Mycobacterium tuberculosis Rv1830, Uncharacterized HTH-type transcriptional regulator Rv1830 [P9WME5]

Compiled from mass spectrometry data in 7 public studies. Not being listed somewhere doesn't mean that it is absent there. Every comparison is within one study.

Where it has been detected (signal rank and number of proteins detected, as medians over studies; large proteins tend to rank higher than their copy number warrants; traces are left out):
* cultured cells	rank 1500 of 2500 (7 studies, 1000 to 1700)

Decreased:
* Mycobacterium tuberculosis H37Ra cells grown in 7H9 medium with OADC | corramycin (0.125x MIC, 5 d) vs DMSO | 1.6-fold (n=4)
* cell lysate of Mycobacterium tuberculosis clinical isolate S169 cultures | acid stress pH 4.5 vs pH 6.5 | 1.6-fold (n=3)